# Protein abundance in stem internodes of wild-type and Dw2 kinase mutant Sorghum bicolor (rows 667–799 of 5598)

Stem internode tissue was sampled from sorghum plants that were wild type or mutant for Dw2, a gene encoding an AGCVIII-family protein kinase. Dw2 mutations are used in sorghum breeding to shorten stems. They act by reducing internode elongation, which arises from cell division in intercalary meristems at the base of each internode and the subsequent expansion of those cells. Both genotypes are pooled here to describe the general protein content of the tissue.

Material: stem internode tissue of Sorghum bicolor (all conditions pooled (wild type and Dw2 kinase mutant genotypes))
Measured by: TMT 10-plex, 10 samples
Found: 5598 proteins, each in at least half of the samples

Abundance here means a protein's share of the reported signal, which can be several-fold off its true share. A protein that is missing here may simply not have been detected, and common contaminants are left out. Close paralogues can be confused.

Sobic.003G430000.1 – Arabidopsis Eukaryotic aspartyl protease family protein Rice eukaryotic aspartyl protease domain containing protein, expressed; 380 ppm
Sobic.003G291800.1 – Arabidopsis hexokinase 1 Rice hexokinase, putative, expressed; 370 ppm
Sobic.009G017600.1 – Arabidopsis RmlC-like cupins superfamily protein Rice cupin domain containing protein, expressed; 370 ppm
Sobic.003G186700.1 – Arabidopsis ubiquitin-specific protease 6 Rice ubiquitin carboxyl-terminal hydrolase 6, putative, expressed; 370 ppm
Sobic.001G212800.1 – Arabidopsis prefoldin 5 Rice prefoldin, putative, expressed; 370 ppm
Sobic.010G073500.1 – Arabidopsis 3-ketoacyl-acyl carrier protein synthase I Rice 3-oxoacyl-synthase, putative, expressed; 370 ppm
Sobic.001G517600.1 – Arabidopsis ribosomal protein L5 B Rice ribosomal L18p/L5e family protein, putative, expressed; 370 ppm
Sobic.001G054800.2 – Arabidopsis winged-helix DNA-binding transcription factor family protein Rice AT hook-containing DNA-binding protein, putative, expressed; 370 ppm
Sobic.001G146000.1 – Arabidopsis tubulin beta 8 Rice tubulin/FtsZ domain containing protein, putative, expressed; 370 ppm
Sobic.007G043400.1 – Arabidopsis Aldolase superfamily protein Rice transaldolase, putative, expressed; 370 ppm
Sobic.001G385400.1 – Arabidopsis guanyl-nucleotide exchange factors; 370 ppm
Sobic.001G168600.1 – Arabidopsis Serine protease inhibitor (SERPIN) family protein Rice serpin domain containing protein, putative, expressed; 370 ppm
Sobic.010G049100.1 – Arabidopsis acyl-CoA oxidase 1 Rice acyl-coenzyme A oxidase 1.2, peroxisomal, putative, expressed; 370 ppm
Sobic.002G353500.1 – Arabidopsis P-loop containing nucleoside triphosphate hydrolases superfamily protein Rice ruvB-like 2, putative, expressed; 370 ppm
Sobic.001G473400.1 – Arabidopsis GRIM-19 protein Rice NADH dehydrogenase 1 alpha subcomplex subunit 13, putative, expressed; 370 ppm
Sobic.001G025000.2 – Arabidopsis global transcription factor C Rice FACT complex subunit SPT16, putative, expressed; 370 ppm
Sobic.002G007200.1 – Arabidopsis early nodulin-like protein 20 Rice plastocyanin-like domain containing protein, putative, expressed; 370 ppm
Sobic.004G213000.1 – Arabidopsis binding Rice AT hook motif family protein, expressed; 370 ppm
Sobic.009G084900.1 – Arabidopsis catalytics Rice expressed protein; 370 ppm
Sobic.008G118200.1 – Arabidopsis golgin candidate 6 Rice vesicle tethering family protein, putative, expressed; 370 ppm
Sobic.004G130800.2 – Arabidopsis NAD(P)-binding Rossmann-fold superfamily protein Rice NAD dependent epimerase/dehydratase family protein, putative, expressed; 370 ppm
Sobic.010G058500.4 – Arabidopsis vesicle-associated membrane protein 713 Rice vesicle-associated membrane protein, putative, expressed; 360 ppm
Sobic.009G044800.1 – Arabidopsis cullin 1 Rice cullin, putative, expressed; 360 ppm
Sobic.001G455000.1 – Arabidopsis Glycosyl hydrolases family 31 protein Rice glycosyl hydrolase, family 31, putative, expressed; 360 ppm
Sobic.003G129900.1 – Arabidopsis isocitrate dehydrogenase V Rice dehydrogenase, putative, expressed; 360 ppm
Sobic.003G270600.1 – Arabidopsis Clathrin adaptor complexes medium subunit family protein Rice adaptor complexes medium subunit family domain containing protein, expressed; 360 ppm
Sobic.001G201400.3 – Arabidopsis RNAhelicase-like 8 Rice DEAD-box ATP-dependent RNA helicase, putative, expressed; 360 ppm
Sobic.010G121500.1 – Arabidopsis binding Rice expressed protein; 360 ppm
Sobic.004G249300.1 – Arabidopsis Proteasome component (PCI) domain protein Rice proteasome subunit, putative, expressed; 360 ppm
Sobic.003G327700.2 – Arabidopsis cystatin B Rice cysteine proteinase inhibitor precursor protein, putative, expressed; 360 ppm
Sobic.008G134900.3 – Arabidopsis translocon-associated protein beta (TRAPB) family protein Rice translocon-associated protein beta domain containing protein, expressed; 360 ppm
Sobic.001G403400.1 – Arabidopsis catalytics; 360 ppm
Sobic.002G371700.1 – Arabidopsis signal recognition particle-related / SRP-related Rice signal recognition particle 68 kDa protein, putative, expressed; 360 ppm
Sobic.006G201500.1 – Arabidopsis Ribosomal protein L11 family protein Rice L11 domain containing ribosomal protein, putative, expressed; 360 ppm
Sobic.009G166100.1 – Arabidopsis Tudor/PWWP/MBT superfamily protein Rice PWWP domain containing protein, expressed; 360 ppm
Sobic.003G367451.1 – Arabidopsis SNARE-like superfamily protein Rice VAMP-like protein YKT62, putative, expressed; 360 ppm
Sobic.002G352200.1 – Arabidopsis Succinyl-CoA ligase, alpha subunit Rice succinyl-CoA ligase subunit alpha-2, mitochondrial precursor, putative, expressed; 360 ppm
Sobic.009G213950.1 – Arabidopsis 5\-3\ exonuclease family protein Rice FEN1A - Putative flap endonuclease protein, expressed; 360 ppm
Sobic.002G201600.1 – Arabidopsis S-adenosyl-L-methionine-dependent methyltransferases superfamily protein Rice methyltransferase, putative, expressed; 360 ppm
Sobic.004G202200.1 – Arabidopsis RAB GTPase homolog E1B Rice elongation factor Tu, putative, expressed; 360 ppm
Sobic.009G102900.1 – Arabidopsis ARM repeat superfamily protein Rice importin subunit beta, putative, expressed; 360 ppm
Sobic.007G001500.1 – Arabidopsis Rice nicalin, putative, expressed; 360 ppm
Sobic.010G141600.1 – Arabidopsis formate dehydrogenase Rice erythronate-4-phosphate dehydrogenase domain containing protein, expressed; 360 ppm
Sobic.002G395000.1 – Arabidopsis gamma carbonic anhydrase 2 Rice bacterial transferase hexapeptide domain containing protein, expressed; 360 ppm
Sobic.001G288900.1 – Arabidopsis Mitochondrial substrate carrier family protein Rice mitochondrial carrier protein, putative, expressed; 360 ppm
Sobic.001G047600.1 – Arabidopsis Dihydrolipoamide acetyltransferase, long form protein Rice 2-oxo acid dehydrogenases acyltransferase domain containing protein, expressed; 360 ppm
Sobic.004G337800.2 – Arabidopsis UDP-glucose:glycoprotein glucosyltransferases; 360 ppm
Sobic.001G520300.1 – Arabidopsis Ribophorin I Rice dolichyl-diphosphooligosaccharide--protein glycosyltransferase 67 kDasubunit precursor, putative, expressed; 360 ppm
Sobic.002G054300.1 – Arabidopsis general control non-repressible 4 Rice ABC transporter, ATP-binding protein, putative, expressed; 360 ppm
Sobic.002G250550.1 – Arabidopsis Rice expressed protein; 360 ppm
Sobic.009G077400.1 – Arabidopsis Mitochondrial substrate carrier family protein Rice mitochondrial carrier protein, putative, expressed; 350 ppm
Sobic.006G268200.1 – Arabidopsis protochlorophyllide oxidoreductase A Rice protochlorophyllide reductase A, chloroplast precursor, putative, expressed; 350 ppm
Sobic.001G177800.1 – Arabidopsis senescence associated gene 24 Rice ribosomal protein, putative, expressed; 350 ppm
Sobic.005G132400.1 – Arabidopsis Glycosyl hydrolase family 38 protein Rice lysosomal alpha-mannosidase precursor, putative, expressed; 350 ppm
Sobic.003G319600.1 – Arabidopsis receptor kinase 3 Rice serine/threonine-protein kinase receptor precursor, putative, expressed; 350 ppm
Sobic.009G033200.6 – Arabidopsis Glutathione S-transferase family protein Rice IN2-1 protein, putative, expressed; 350 ppm
Sobic.003G376900.1 – Arabidopsis Plant invertase/pectin methylesterase inhibitor superfamily Rice pectinesterase, putative, expressed; 350 ppm
Sobic.001G010600.1 – Arabidopsis U2 small nuclear ribonucleoprotein A Rice U2 small nuclear ribonucleoprotein A, putative, expressed; 350 ppm
Sobic.001G392300.1 – Arabidopsis RNA helicase family protein Rice ATP-dependent RNA helicase, putative, expressed; 350 ppm
Sobic.006G219300.2 – Arabidopsis multidrug resistance-associated protein 2 Rice ABC transporter family protein, putative, expressed; 350 ppm
Sobic.002G042600.2 – Arabidopsis ubiquitin-specific protease 12 Rice ubiquitin carboxyl-terminal hydrolase, putative, expressed; 350 ppm
Sobic.006G160200.1 – Arabidopsis plant VAP homolog 12 Rice MSP domain containing protein, expressed; 350 ppm
Sobic.007G048700.1 – Arabidopsis SPFH/Band 7/PHB domain-containing membrane-associated protein family Rice stomatin-like protein 2, putative, expressed; 350 ppm
Sobic.009G179700.1 – Arabidopsis SU(VAR)3-9 homolog 3 Rice histone-lysine N-methyltransferase, H3 lysine-9 specific SUVH1, putative, expressed; 350 ppm
Sobic.003G109600.2 – Arabidopsis ribosomal protein 5B Rice 40S ribosomal protein S5, putative, expressed; 350 ppm
Sobic.003G155400.1 – Arabidopsis secretion-associated RAS super family 2 Rice miro, putative, expressed; 350 ppm
Sobic.003G124300.2 – Arabidopsis peroxiredoxin IIF Rice peroxiredoxin, putative, expressed; 350 ppm
Sobic.004G297700.1 – Arabidopsis RAS 5 Rice ras-related protein, putative, expressed; 340 ppm
Sobic.004G066500.1 – Arabidopsis casein lytic proteinase B4 Rice chaperone protein clpB 1, putative, expressed; 340 ppm
Sobic.001G153400.1 – Arabidopsis methyl-CPG-binding domain 11 Rice methyl-CpG binding domain containing protein, putative, expressed; 340 ppm
Sobic.001G115500.1 – Arabidopsis cellular apoptosis susceptibility protein, putative / importin-alpha re-exporter, putative Rice importin-alpha re-exporter, putative, expressed; 340 ppm
Sobic.006G248300.1 – Arabidopsis PLAT/LH2 domain-containing lipoxygenase family protein Rice lipoxygenase, putative, expressed; 340 ppm
Sobic.001G455800.1 – Arabidopsis methionine--tRNA ligase, putative / methionyl-tRNA synthetase, putative / MetRS, putative Rice methionyl-tRNA synthetase, putative, expressed; 340 ppm
Sobic.007G134800.1 – Arabidopsis 2-oxoacid dehydrogenases acyltransferase family protein Rice 2-oxo acid dehydrogenases acyltransferase domain containing protein, expressed; 340 ppm
Sobic.002G379600.1 – Arabidopsis Class-II DAHP synthetase family protein Rice phospho-2-dehydro-3-deoxyheptonate aldolase, chloroplast precursor, putative, expressed; 340 ppm
Sobic.002G020700.1 – Arabidopsis transducin family protein / WD-40 repeat family protein Rice WD domain, G-beta repeat domain containing protein, expressed; 340 ppm
Sobic.001G219800.6 – Arabidopsis S-adenosyl-L-methionine-dependent methyltransferases superfamily protein Rice methyltransferase, putative, expressed; 340 ppm
Sobic.010G273800.5 – Arabidopsis starch branching enzyme 2.2 Rice 1,4-alpha-glucan-branching enzyme, chloroplast precursor, putative, expressed; 340 ppm
Sobic.006G108600.1 – Arabidopsis prohibitin 3 Rice mitochondrial prohibitin complex protein 1, putative, expressed; 340 ppm
Sobic.010G185600.1 – Arabidopsis phospholipase D alpha 1 Rice phospholipase D, putative, expressed; 340 ppm
Sobic.007G197100.1 – Arabidopsis Pentatricopeptide repeat (PPR) superfamily protein Rice expressed protein; 340 ppm
Sobic.003G382900.1 – Arabidopsis SRP72 RNA-binding domain Rice signal recognition particle 72 kDa protein, putative, expressed; 340 ppm
Sobic.009G052600.1 – Arabidopsis Adenine nucleotide alpha hydrolases-like superfamily protein Rice universal stress protein domain containing protein, putative, expressed; 340 ppm
Sobic.003G332000.1 – Arabidopsis Protein of unknown function (DUF3411) Rice expressed protein; 340 ppm
Sobic.009G050700.1 – Arabidopsis importin alpha isoform 1 Rice importin subunit alpha, putative, expressed; 340 ppm
Sobic.003G226500.1 – Arabidopsis phosphatase-related Rice suppressor of G2 allele of SKP1, putative, expressed; 340 ppm
Sobic.001G509500.1 – Arabidopsis Glutamyl/glutaminyl-tRNA synthetase, class Ic Rice glutamyl-tRNA synthetase, cytoplasmic, putative, expressed; 340 ppm
Sobic.001G401700.1 – Arabidopsis Pyridoxal phosphate (PLP)-dependent transferases superfamily protein Rice aminotransferase, classes I and II, domain containing protein, expressed; 340 ppm
Sobic.002G007100.2 – Arabidopsis eukaryotic elongation factor 5A-1 Rice eukaryotic translation initiation factor 5A, putative, expressed; 340 ppm
Sobic.002G350400.1 – Arabidopsis tubulin alpha-5 Rice tubulin/FtsZ domain containing protein, putative, expressed; 340 ppm
Sobic.008G129200.1 – Arabidopsis Minichromosome maintenance (MCM2/3/5) family protein Rice MCM7 - Putative minichromosome maintenance MCM complex subunit 7, expressed; 340 ppm
Sobic.009G050300.1 – Arabidopsis Ribosomal protein L18e/L15 superfamily protein Rice 60S ribosomal protein L18-3, putative, expressed; 340 ppm
Sobic.002G279000.1 – Arabidopsis proteasome alpha subunit D2 Rice peptidase, T1 family, putative, expressed; 340 ppm
Sobic.006G254500.1 – Arabidopsis IQ-domain 32 Rice IQ calmodulin-binding motif family protein, putative, expressed; 340 ppm
Sobic.003G319700.1 – Arabidopsis flavodoxin-like quinone reductase 1 Rice NADPH-dependent FMN reductase domain containing protein, expressed; 340 ppm
Sobic.002G054400.1 – Arabidopsis Pyruvate kinase family protein Rice pyruvate kinase, putative, expressed; 340 ppm
Sobic.001G202400.1 – Arabidopsis membrane-associated progesterone binding protein 3 Rice cytochrome b5-like Heme/Steroid binding domain containing protein, expressed; 340 ppm
Sobic.009G033700.1 – Arabidopsis Protein kinase superfamily protein Rice protein kinase, putative, expressed; 340 ppm
Sobic.004G190600.1 – Arabidopsis NAP1-related protein 2 Rice SET, putative, expressed; 330 ppm
Sobic.010G178600.1 – Arabidopsis Coatomer, beta\ subunit Rice coatomer subunit beta, putative, expressed; 330 ppm
Sobic.009G191400.1 – Arabidopsis NADH-ubiquinone oxidoreductase 24 kDa subunit, putative Rice NADH dehydrogenase flavoprotein 2, mitochondrial precursor, putative, expressed; 330 ppm
Sobic.001G052700.1 – Arabidopsis VPS35 homolog B Rice vacuolar protein sorting-associated protein 35, putative, expressed; 330 ppm
Sobic.010G276700.2 – Arabidopsis sucrose synthase 6 Rice sucrose synthase, putative, expressed; 330 ppm
Sobic.010G238700.1 – Arabidopsis EPS15 homology domain 1 Rice dynamin family protein, putative, expressed; 330 ppm
Sobic.002G430500.1 – Arabidopsis phospholipase C 2 Rice phospholipase C, putative, expressed; 330 ppm
Sobic.002G125800.2 – Arabidopsis phosphoglucosamine mutase family protein Rice phosphoglucomutase, putative, expressed; 330 ppm
Sobic.006G041100.2 – Arabidopsis Nuclear transport factor 2 (NTF2) family protein with RNA binding (RRM-RBD-RNP motifs) domain Rice nuclear transport factor 2, putative, expressed; 330 ppm
Sobic.008G173000.1 – Arabidopsis Transketolase family protein Rice transketolase, putative, expressed; 330 ppm
Sobic.004G041500.1 – Arabidopsis HOPW1-1-interacting 2 Rice protein phosphatase 2C, putative, expressed; 330 ppm
Sobic.002G361900.1 – Arabidopsis WPP domain protein 2 Rice vesicle transport protein GOT1B, putative, expressed; 330 ppm
Sobic.004G085000.1 – Arabidopsis Protein of unknown function (DUF3414) Rice expressed protein; 330 ppm
Sobic.003G366400.2 – Arabidopsis uricase / urate oxidase / nodulin 35, putative Rice uricase, putative, expressed; 330 ppm
Sobic.010G008100.1 – Arabidopsis RNA-binding (RRM/RBD/RNP motifs) family protein Rice RNA recognition motif containing protein, putative, expressed; 330 ppm
Sobic.004G166500.1 – Arabidopsis nitrilase-like protein 1 Rice N-carbamoylputrescine amidase, putative, expressed; 330 ppm
Sobic.009G182600.1 – Arabidopsis global transcription factor group B1 Rice SH2 motif, putative, expressed; 330 ppm
Sobic.009G217000.1 – Arabidopsis DNAJ heat shock N-terminal domain-containing protein Rice chaperone protein dnaJ 10, putative, expressed; 330 ppm
Sobic.001G201700.1 – Arabidopsis NAD-dependent malic enzyme 2 Rice NAD-dependent malic enzyme, mitochondrial precursor, putative, expressed; 330 ppm
Sobic.004G155800.2 – Arabidopsis chlorsulfuron/imidazolinone resistant 1 Rice thiamine pyrophosphate enzyme, C-terminal TPP binding domain containing protein, expressed; 330 ppm
Sobic.009G149900.1 – Arabidopsis Protein kinase superfamily protein Rice CAMK_CAMK_like.11 - CAMK includes calcium/calmodulin depedent protein kinases, expressed; 330 ppm
Sobic.004G345800.1 – Arabidopsis peroxisomal 3-ketoacyl-CoA thiolase 3 Rice 3-ketoacyl-CoA thiolase, peroxisomal precursor, putative, expressed; 330 ppm
Sobic.001G373000.1 – Arabidopsis Nucleoporin interacting component (Nup93/Nic96-like) family protein Rice nucleoporin interacting component, putative, expressed; 330 ppm
Sobic.002G304900.1 – Arabidopsis Ribosomal protein L23/L15e family protein Rice 60S ribosomal protein L15, putative, expressed; 330 ppm
Sobic.003G218400.1 – Arabidopsis Rubredoxin-like superfamily protein Rice cytochrome c oxidase subunit 5B, mitochondrial precursor, putative, expressed; 330 ppm
Sobic.010G251100.1 – Arabidopsis eukaryotic translation initiation factor 4A1 Rice DEAD-box ATP-dependent RNA helicase, putative, expressed; 320 ppm
Sobic.003G047100.1; 320 ppm
Sobic.002G313600.2 – Arabidopsis SH3 domain-containing protein Rice src homology-3 domain protein 3, putative, expressed; 320 ppm
Sobic.003G279800.1 – Arabidopsis Hyaluronan / mRNA binding family Rice plasminogen activator inhibitor 1 RNA-binding protein, putative, expressed; 320 ppm
Sobic.002G056200.1 – Arabidopsis Ribosomal protein S19 family protein Rice 40S ribosomal protein S15, putative, expressed; 320 ppm
Sobic.001G113800.1 – Arabidopsis transmembrane kinase 1 Rice receptor protein kinase TMK1 precursor, putative, expressed; 320 ppm
Sobic.004G356900.1 – Arabidopsis eukaryotic initiation factor 4A-III Rice DEAD-box ATP-dependent RNA helicase, putative, expressed; 320 ppm
Sobic.001G469200.1 – Arabidopsis Proteasome component (PCI) domain protein Rice proteasome subunit, putative, expressed; 320 ppm
Sobic.008G084600.2 – Arabidopsis adenylate kinase 1 Rice adenylate kinase, putative, expressed; 320 ppm
Sobic.003G337300.1 – Arabidopsis Protein kinase family protein with ARM repeat domain Rice HEAT repeat family protein, putative, expressed; 320 ppm